**Mus musculus Rgs16 (Regulator of G-protein signaling 16)**

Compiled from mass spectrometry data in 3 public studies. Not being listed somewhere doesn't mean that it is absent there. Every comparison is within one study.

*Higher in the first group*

CD3/CD28 activation for 48 h vs non-stimulated, empty vector, in primary CD4+ T cells from mice transduced with an empty vector: quantified only in Control 48 h (n=4)
6-AN/Cys@ZIF-8 (24 h) vs untreated, in mouse Hepa1-6 hepatoma cells: 3× (n=4)
high-fat diet vs normal chow diet, in liver of mice: 4.4× (n=8)

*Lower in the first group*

treadmill exercise training vs sedentary, both on a high-fat diet, in liver of mice: 1.6× (n=8)